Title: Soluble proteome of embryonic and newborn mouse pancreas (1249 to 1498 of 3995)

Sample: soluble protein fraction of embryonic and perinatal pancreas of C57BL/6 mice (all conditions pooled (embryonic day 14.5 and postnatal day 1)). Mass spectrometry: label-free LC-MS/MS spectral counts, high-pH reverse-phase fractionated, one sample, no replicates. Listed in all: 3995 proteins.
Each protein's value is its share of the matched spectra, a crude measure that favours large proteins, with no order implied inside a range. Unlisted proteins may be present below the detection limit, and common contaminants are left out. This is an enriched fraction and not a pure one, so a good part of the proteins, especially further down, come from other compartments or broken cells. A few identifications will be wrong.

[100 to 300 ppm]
Gene name	Description	Known location
Abcd3	ATP-binding cassette sub-family D member 3	peroxisome
Abcf1	ATP-binding cassette sub-family F member 1	cytoplasm and nucleus
Acbd3	Golgi resident protein GCP60	Golgi and mitochondrion
Acot1	Acyl-coenzyme A thioesterase 1	cytoplasm and cytosol
Actr1a	Alpha-centractin	cytoplasm and cytoskeleton
Adam10	Disintegrin and metalloproteinase domain-containing protein 10	cell membrane and Golgi
Adh5	Alcohol dehydrogenase class-3	cytoplasm
Ago2	Protein argonaute-2	cytoplasm and p-body
Ahsa1	Activator of 90 kDa heat shock protein ATPase homolog 1	cytoplasm and cytosol
Akr7a2	Aflatoxin B1 aldehyde reductase member 2	mitochondrion and Golgi
Aldh1a1	Aldehyde dehydrogenase 1A1	cytoplasm and cytosol
Ankfy1	Rabankyrin-5	cytoplasm and endosome membrane
Ankhd1	Protein Ankhd1	
Anxa1	Annexin A1	nucleus and cytoplasm
Anxa13	Annexin A13	apical cell membrane and cell membrane
Ap3d1	AP-3 complex subunit delta-1	cytoplasm and Golgi
Apmap	Adipocyte plasma membrane-associated protein	membrane
Apoe	Apolipoprotein E	secreted and extracellular space
Arpc4	Actin-related protein 2/3 complex subunit 4	cytoplasm and cytoskeleton
Arvcf	Splicing regulator ARVCF	cell junction and adherens junction
Asah1	Acid ceramidase	lysosome and secreted
Ash2l	Set1/Ash2 histone methyltransferase complex subunit ASH2	nucleus
Atp6v1b2	V-type proton ATPase subunit B, brain isoform	apical cell membrane and melanosome
Atp6v1e1	V-type proton ATPase subunit E 1	apical cell membrane and cytoplasmic vesicle
Atrx	Transcriptional regulator ATRX	nucleus and chromosome
Bcas2	Pre-mRNA-splicing factor SPF27	nucleus and nucleolus
Bcat2	Branched-chain-amino-acid aminotransferase	
Bclaf1	Bcl-2-associated transcription factor 1	cytoplasm and nucleus
Bgn	Biglycan	secreted and extracellular space
Bptf	Protein Bptf	
Bub3	Mitotic checkpoint protein BUB3	nucleus and chromosome
Bzw1	eIF5-mimic protein 2	
Cald1	Protein Cald1	
Capn2	Calpain-2 catalytic subunit	cytoplasm and cell membrane
Ccar1	Cell division cycle and apoptosis regulator protein 1	cytoplasm and perinuclear region
Cdk4	Cyclin-dependent kinase 4	cytoplasm and nucleus
Cdkn1c	Cyclin-dependent kinase inhibitor 1C	nucleus
Celf1	CUGBP Elav-like family member 1	nucleus and cytoplasm
Cherp	Calcium homeostasis endoplasmic reticulum protein	cytoplasm and perinuclear region
Chordc1	Cysteine and histidine-rich domain-containing protein 1	
Colgalt1	Procollagen galactosyltransferase 1	endoplasmic reticulum
Cops2	COP9 signalosome complex subunit 2	cytoplasm and nucleus
Cops5	COP9 signalosome complex subunit 5	cytoplasm and cytosol
Cox5b	Cytochrome c oxidase subunit 5B, mitochondrial	mitochondrion
Cox6c	Cytochrome c oxidase subunit 6C	mitochondrion
Cox7a2	Cytochrome c oxidase subunit 7A2, mitochondrial	mitochondrion
Cpd	Carboxypeptidase D	cell membrane
Cpne1	Copine-1	nucleus and cytoplasm
Cpox	Oxygen-dependent coproporphyrinogen-III oxidase, mitochondrial	mitochondrion
Cpsf3	Cleavage and polyadenylation specificity factor subunit 3	nucleus
Crocc	Rootletin	cytoplasm and cytoskeleton
Cstf3	Cleavage stimulation factor subunit 3	nucleus
Cul1	Cullin-1	
Dazap1	DAZ-associated protein 1	cytoplasm and nucleus
Dcn	Decorin	secreted and extracellular space
Dcps	m7GpppX diphosphatase	
Ddx39a	ATP-dependent RNA helicase DDX39A	nucleus and cytoplasm
Ddx42	ATP-dependent RNA helicase DDX42	cytoplasm and nucleus
Ddx46	Probable ATP-dependent RNA helicase DDX46	nucleus and cajal body
Ddx47	Probable ATP-dependent RNA helicase DDX47	nucleus and nucleolus
Dhrs4	Dehydrogenase/reductase SDR family member 4	peroxisome
Dicer1	Endoribonuclease Dicer	
Dlst	Dihydrolipoyllysine-residue succinyltransferase component of 2-oxoglutarate dehydrogenase complex, mitochondrial	mitochondrion and nucleus
Dnaja2	DnaJ homolog subfamily A member 2	membrane
Dnajc9	DnaJ homolog subfamily C member 9	nucleus and cytoplasm
Drg1	Developmentally-regulated GTP-binding protein 1	nucleus and cytoplasm
Dynll1	Dynein light chain 1, cytoplasmic	cytoplasm and cytoskeleton
Dynlrb1	Dynein light chain roadblock-type 1	cytoplasm and cytoskeleton
Ehd2	EH domain-containing protein 2	cell membrane and membrane
Ehmt1	Histone-lysine N-methyltransferase EHMT1	nucleus and chromosome
Ehmt2	Histone-lysine N-methyltransferase EHMT2	nucleus and chromosome
Eif6	Eukaryotic translation initiation factor 6	cytoplasm and nucleus
Emd	Emerin	nucleus
Epb4.1	Protein Epb4.1	
Erh	Enhancer of rudimentary homolog	nucleus
Erich5	Glutamate-rich protein 5	
Ewsr1	RNA-binding protein EWS	
Exosc10	Exosome complex component 10	cytoplasm and nucleus
F13a1	Coagulation factor XIII A chain	cytoplasm and secreted
Fis1	Mitochondrial fission 1 protein	mitochondrion and peroxisome
Fkbp11	Peptidyl-prolyl cis-trans isomerase FKBP11	membrane
Fxr2	Fragile X mental retardation syndrome-related protein 2	
Gaa	Lysosomal alpha-glucosidase	lysosome
Galnt2	Polypeptide N-acetylgalactosaminyltransferase 2	Golgi and secreted
Gatad2a	Transcriptional repressor p66 alpha	
Gc	Vitamin D-binding protein	secreted
Gemin4	Gem (Nuclear organelle) associated protein 4	
Get3	ATPase GET3	cytoplasm and endoplasmic reticulum
Glb1	Beta-galactosidase	lysosome
Gls	Glutaminase kidney isoform, mitochondrial	mitochondrion and cytoplasm
Gm17669	Protein Gm17669	
Gm6900		
Gm9825	Uncharacterized protein	
Gnb2	Guanine nucleotide-binding protein G(I)/G(S)/G(T) subunit beta-2	
Golga5	Golgin subfamily A member 5	Golgi
Gorasp2	Golgi reassembly-stacking protein 2	Golgi and endoplasmic reticulum
Got1	Aspartate aminotransferase, cytoplasmic	cytoplasm
Gpc4	Glypican-4	cell membrane and secreted
Gpx1	Glutathione peroxidase 1	cytoplasm and mitochondrion
Grb10	Growth factor receptor-bound protein 10	
Grhpr	Glyoxylate reductase/hydroxypyruvate reductase	
Gtf2e1	General transcription factor IIE subunit 1	nucleus
Gusb	Beta-glucuronidase	lysosome and endoplasmic reticulum
H1-2	Histone H1.2	nucleus and chromosome
Hells	Lymphocyte-specific helicase	nucleus
Hibadh	3-hydroxyisobutyrate dehydrogenase, mitochondrial	mitochondrion
Ilk	Scaffold protein ILK	cell junction and focal adhesion
Ints7	Integrator complex subunit 7	nucleus and chromosome
Ipo11	Importin-11	cytoplasm and nucleus
Islr	Immunoglobulin superfamily containing leucine-rich repeat protein	secreted
Isoc1	Isochorismatase domain-containing protein 1	
Isyna1	Inositol-3-phosphate synthase 1	cytoplasm
Kif13b	Protein Kif13b	
Kpna3	Importin subunit alpha-4	cytoplasm and nucleus
Lama1	Laminin subunit alpha-1	secreted and extracellular space
Lamp1	Lysosome-associated membrane glycoprotein 1	lysosome and endosome membrane
Larp4	La-related protein 4	
Lig3	DNA ligase	
Lpp	Lipoma-preferred partner homolog	nucleus and cytoplasm
Lrba	Lipopolysaccharide-responsive and beige-like anchor protein	
Lrrc16a	Leucine-rich repeat-containing protein 16A	
Lsm8	U6 snRNA-associated Sm-like protein LSm8	nucleus
Lyar	Cell growth-regulating nucleolar protein	nucleus and nucleolus
M6pr	Cation-dependent mannose-6-phosphate receptor	lysosome
Maged2	Maged2 protein	
Man2b1	Lysosomal alpha-mannosidase	lysosome
Mat2a	S-adenosylmethionine synthase isoform type-2	
Mccc1	Methylcrotonoyl-CoA carboxylase subunit alpha, mitochondrial	mitochondrion
Mcmbp	Mini-chromosome maintenance complex-binding protein	nucleus
Me2	NAD-dependent malic enzyme, mitochondrial	mitochondrion
Mmut	Methylmalonyl-CoA mutase, mitochondrial	mitochondrion and cytoplasm
Mrc1	Macrophage mannose receptor 1	endosome membrane and cell membrane
Mrps22	Small ribosomal subunit protein mS22	mitochondrion
Mtch1	Mitochondrial carrier homolog 1	mitochondrion
Myg1	MYG1 exonuclease	nucleus and nucleoplasm
Myl9	Myosin regulatory light polypeptide 9	cytoplasm and cytoskeleton
Myo5c	Protein Myo5c	
Naa25	N-alpha-acetyltransferase 25, NatB auxiliary subunit	cytoplasm
Ncbp1	Nuclear cap-binding protein subunit 1	nucleus and cytoplasm
Ndufa12	NADH dehydrogenase [ubiquinone] 1 alpha subcomplex subunit 12	mitochondrion
Nelfa	Negative elongation factor A	nucleus
Nit2	Omega-amidase NIT2	cytoplasm
Nln	Neurolysin, mitochondrial	mitochondrion and cytoplasm
Nme3	Nucleoside diphosphate kinase 3	mitochondrion and cytoplasm
Nme4	Nucleoside diphosphate kinase, mitochondrial	mitochondrion
Nol6	Nucleolar protein 6	nucleus and nucleolus
Nop2	Putative ribosomal RNA methyltransferase NOP2	
Nptn	Neuroplastin	cell membrane and postsynaptic density
Nudcd1	NudC domain-containing protein 1	cytoplasm and nucleus
Nudt21	Cleavage and polyadenylation specificity factor subunit 5	nucleus and cytoplasm
Nup62	Nuclear pore glycoprotein p62	nucleus and nuclear pore complex
Ociad1	OCIA domain-containing protein 1	endosome
Os9	Protein OS-9	endoplasmic reticulum
Osbp	Oxysterol-binding protein 1	cytoplasm and cytosol
P4ha1	Prolyl 4-hydroxylase subunit alpha-1	endoplasmic reticulum
Paics	Bifunctional phosphoribosylaminoimidazole carboxylase/phosphoribosylaminoimidazole succinocarboxamide synthetase	
Pbx1	Pre-B-cell leukemia transcription factor 1	nucleus
Pcsk2	Neuroendocrine convertase 2	cytoplasmic vesicle and secretory vesicle
Pcx	Pyruvate carboxylase	
Peg10	Retrotransposon-derived protein PEG10	extracellular vesicle membrane and cytoplasm
Phpt1	14 kDa phosphohistidine phosphatase	cytoplasm
Picalm	Phosphatidylinositol-binding clathrin assembly protein	cell membrane and membrane
Plcb3	1-phosphatidylinositol 4,5-bisphosphate phosphodiesterase beta-3	cytoplasm and membrane
Pml	Protein PML	nucleus and nucleoplasm
Pmpca	Mitochondrial-processing peptidase subunit alpha	mitochondrion
Pold2	DNA polymerase delta subunit 2	nucleus
Polr2e	DNA-directed RNA polymerases I, II, and III subunit RPABC1	nucleus and nucleolus
Ppic	Peptidyl-prolyl cis-trans isomerase C	cytoplasm
Ppp2r2a	Serine/threonine-protein phosphatase 2A 55 kDa regulatory subunit B alpha isoform	
Prkar2a	Protein kinase, cAMP dependent regulatory, type II alpha	
Prkra	Interferon-inducible double-stranded RNA-dependent protein kinase activator A	cytoplasm and perinuclear region
Prmt5	Protein arginine N-methyltransferase 5	cytoplasm and nucleus
Prpf31	U4/U6 small nuclear ribonucleoprotein Prp31	nucleus and cajal body
Prpsap1	Phosphoribosyl pyrophosphate synthase-associated protein 1	
Psip1	PC4 and SFRS1-interacting protein	nucleus
Psmd4	26S proteasome non-ATPase regulatory subunit 4	
Psme2	Proteasome activator complex subunit 2	
Ptcd3	Small ribosomal subunit protein mS39	mitochondrion
Pycr1	Pyrroline-5-carboxylate reductase 1, mitochondrial	mitochondrion
Rab10	Ras-related protein Rab-10	cytoplasmic vesicle membrane and Golgi
Rab5c	Ras-related protein Rab-5C	cell membrane and early endosome membrane
Rab8a	Ras-related protein Rab-8A	cell membrane and Golgi
Rai14	Ankycorbin	cytoplasm and cytoskeleton
Rcc1	Regulator of chromosome condensation	nucleus and chromosome
Rcor1	REST corepressor 1	nucleus
Rfc2	Replication factor C subunit 2	nucleus
Rfc4	Replication factor C subunit 4	
Rif1	Telomere-associated protein RIF1	nucleus and chromosome
Rnf20	E3 ubiquitin-protein ligase BRE1A	nucleus
Rnpep	Aminopeptidase B	secreted
Rock2	Rho-associated protein kinase 2	
Rpl32	Large ribosomal subunit protein eL32	cytoplasm
Rps27	Small ribosomal subunit protein eS27	cytoplasm and nucleus
Rrp12	RRP12-like protein	nucleus and nucleolus
Rrp9	U3 small nucleolar RNA-interacting protein 2	nucleus and nucleolus
Rtn3	Reticulon-3	endoplasmic reticulum and Golgi
Safb	Scaffold attachment factor B1	nucleus
Samhd1	Deoxynucleoside triphosphate triphosphohydrolase SAMHD1	nucleus and chromosome
Sar1a	GTP-binding protein SAR1a	
Scp2	Sterol carrier protein 2	cytoplasm and peroxisome
Scrib	Protein scribble homolog	cell membrane and cell junction
Sec11a	Signal peptidase complex catalytic subunit SEC11A	
Sec24b	Protein Sec24b	
Sgpl1	Sphingosine-1-phosphate lyase 1	endoplasmic reticulum
Sgta	Small glutamine-rich tetratricopeptide repeat-containing protein alpha	cytoplasm and nucleus
Shmt1	Serine hydroxymethyltransferase	
Slc25a12	Electrogenic aspartate/glutamate antiporter SLC25A12, mitochondrial	mitochondrion
Slc25a24	Mitochondrial adenyl nucleotide antiporter SLC25A24	mitochondrion
Slc4a1	Band 3 anion transport protein	cell membrane and basolateral cell membrane
Snap23	Synaptosomal-associated protein 23	cell membrane and synapse
Sod2	Superoxide dismutase [Mn], mitochondrial	mitochondrion
Srm	Spermidine synthase	
Stag2	Cohesin subunit SA-2	nucleus and chromosome
Stau1	Double-stranded RNA-binding protein Staufen homolog 1	
Stxbp1	Syntaxin-binding protein 1	cytoplasm and cytosol
Stxbp2	Syntaxin-binding protein 2	
Sugt1	Protein SGT1 homolog	cytoplasm and nucleus
Tbl1x	F-box-like/WD repeat-containing protein TBL1X	nucleus
Tex10	Testis-expressed protein 10	nucleus and nucleolus
Tfg	Protein Tfg	
Thoc1	THO complex subunit 1	nucleus and nucleoplasm
Thoc2	THO complex subunit 2	nucleus and cytoplasm
Tm9sf2	Transmembrane 9 superfamily member 2	endosome membrane and Golgi
Tm9sf4	Transmembrane 9 superfamily member 4	membrane and Golgi
Tmed9	Transmembrane emp24 domain-containing protein 9	endoplasmic reticulum and Golgi
Tmem165	Putative divalent cation/proton antiporter TMEM165	Golgi
Tmem214	Transmembrane protein 214	endoplasmic reticulum
Tnpo3	Transportin-3	nucleus and cytoplasm
Tor1aip2	Torsin-1A-interacting protein 2	endoplasmic reticulum and nucleus
Tpd52	Tumor protein D52	
Tpm1	Tropomyosin alpha-1 chain	
Tsg101	Tumor susceptibility gene 101 protein	cytoplasm and early endosome membrane
Tst	Thiosulfate sulfurtransferase	mitochondrion
Ttll12	Tubulin--tyrosine ligase-like protein 12	cytoplasm and midbody
Tubg1	Tubulin gamma-1 chain	cytoplasm and cytoskeleton
Ubap2l	Ubiquitin-associated protein 2-like	nucleus and chromosome
Ubxn1	UBX domain-containing protein 1	cytoplasm
Uchl3	Ubiquitin carboxyl-terminal hydrolase isozyme L3	cytoplasm
Uchl5	Ubiquitin carboxyl-terminal hydrolase isozyme L5	cytoplasm and nucleus
Usp10	Ubiquitin carboxyl-terminal hydrolase 10	cytoplasm and nucleus
Usp14	Ubiquitin carboxyl-terminal hydrolase	
Usp15	Ubiquitin carboxyl-terminal hydrolase 15	cytoplasm and nucleus
Vat1	Synaptic vesicle membrane protein VAT-1 homolog	cytoplasm and mitochondrion
Wbp11	WW domain-binding protein 11	nucleus and cytoplasm
Wdr12	Ribosome biogenesis protein WDR12	nucleus and nucleolus
Xpo7	Exportin-7	
Xrn2	5'-3' exoribonuclease 2	nucleus and nucleolus
Yme1l1	ATP-dependent zinc metalloprotease YME1L1	mitochondrion
Zc3h14	Zinc finger CCCH domain-containing protein 14	nucleus
Znf326	DBIRD complex subunit ZNF326	nucleus